**DUSP28 Dual specificity phosphatase 28, Homo sapiens**

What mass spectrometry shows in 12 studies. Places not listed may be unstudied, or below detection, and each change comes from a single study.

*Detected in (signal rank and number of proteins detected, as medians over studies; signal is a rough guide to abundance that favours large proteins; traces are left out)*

2-cell embryo; rank 1200 of 6100 (1 study)
germinal vesicle oocytes; rank 1600 of 6000 (1 study)
skeletal muscle; rank 1400 of 2800 (4 studies, 1100 to 1500)
blastocyst; rank 2100 of 5800 (1 study)
skeletal muscle fibers; rank 1500 of 2200 (1 study)
soleus muscle; rank 2000 of 3600 (1 study)

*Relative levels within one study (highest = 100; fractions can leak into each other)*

COG-LL-394h cells 100, TALL-104 cells 78, COG-LL-355h cells 77, SEM cells 74, down to COG-LL-317 cells 28

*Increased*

human iPSC-derived cardiomyocytes; day 60 vs day 5 of maturation, wild type: 6.1× (n=3)
human iPSC-derived cardiomyocytes; day 60 vs day 5 of maturation, cTnC D65A mutant: quantified only in D65A day 60 flat (n=3)
immortalized human KM155C25 skeletal muscle satellite cells; differentiation day 2 (48 h) vs proliferating myoblasts (day -1): 1.5× (n=3)
immortalized human KM155C25 skeletal muscle satellite cells; differentiation day 3 (72 h) vs proliferating myoblasts (day -1): 2.6× (n=3)
immortalized human KM155C25 skeletal muscle satellite cells; differentiation day 4 (96 h) vs proliferating myoblasts (day -1): 3.7× (n=3)

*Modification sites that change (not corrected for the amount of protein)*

S13 phosphorylation (Q4G0W2): washed blood platelets from healthy adult volunteers; CRP-XL (10 µg/ml, 5 min) vs resting: 1.3× lower (n=5)
S13 phosphorylation (Q4G0W2): human cardiac myocytes (HCM) in culture; 10% serum (10 min) vs untreated: 2.3× lower (n=4)
S13 phosphorylation (Q4G0W2): human HepG2 cells; 10% serum (10 min) vs untreated: 3.6× lower (n=4)